## SM 30:2;O2

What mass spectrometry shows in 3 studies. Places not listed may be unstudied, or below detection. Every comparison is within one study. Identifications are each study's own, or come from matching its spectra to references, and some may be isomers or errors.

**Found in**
blood plasma (Homo sapiens) [1 study]
umbilical cord blood plasma (Homo sapiens) [1 study]
cord blood plasma (Homo sapiens) [1 study]
blood (Homo sapiens) [1 study]

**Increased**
lauric acid-rich diet vs normal chow, both with vehicle — plasma of female mice with experimental autoimmune encephalomyelitis — 110× (n=9)